NQO1, NAD(P)H dehydrogenase [quinone] 1 in Macaca mulatta

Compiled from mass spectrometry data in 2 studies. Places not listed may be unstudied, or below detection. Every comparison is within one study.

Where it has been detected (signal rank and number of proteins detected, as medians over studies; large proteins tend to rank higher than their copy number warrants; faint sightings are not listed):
  thyroid gland [rank 160 of 5000 (1 study)]
  kidney [rank 180 of 5900 (1 study)]
  ileocecum [rank 270 of 5300 (1 study)]
  cecum [rank 420 of 6500 (1 study)]
  duodenum [rank 480 of 5900 (1 study)]
  liver [rank 450 of 4900 (1 study)]
  stomach [rank 810 of 6600 (1 study)]
  pituitary gland [rank 880 of 7200 (1 study)]
  spleen [rank 960 of 6400 (1 study)]
  aortic arch [rank 940 of 4800 (1 study)]
  carotid artery [rank 930 of 4500 (1 study)]
  hypothalamus [rank 1200 of 6100 (1 study)]
  facial skin [rank 950 of 3400 (1 study)]
  superior temporal gyrus [rank 1300 of 6000 (1 study)]
  frontal pole [rank 1400 of 6000 (1 study)]
  supramarginal gyrus [rank 1400 of 6200 (1 study)]
  femoral artery [rank 1200 of 3500 (1 study)]
  heart [rank 1200 of 3300 (1 study)]
  adrenal gland [rank 1900 of 7100 (1 study)]
  dorsolateral prefrontal cortex [rank 750 of 1100 (1 study)]
  entorhinal cortex [rank 880 of 1300 (1 study)]
  lung [rank 2300 of 6200 (1 study)]
  hippocampus [rank 2300 of 5800 (1 study)]
  femoral vein [rank 1800 of 3300 (1 study)]
  skin of back [rank 2600 of 5300 (1 study)]
  fallopian tube [rank 3100 of 6400 (1 study)]
  uterus [rank 2900 of 4800 (1 study)]
  ovary [rank 3000 of 4400 (1 study)]
  pancreas [rank 3400 of 5300 (1 study)]
  thymus [rank 3900 of 6800 (1 study)]

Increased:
  elderly (23-27 years) vs young adult (7-8 years) — aortic arch of female rhesus macaques — 1.8x (n=4)
  elderly (23-27 years) vs juvenile (3 years) — ovary of female rhesus macaques — 4.5x (n=4)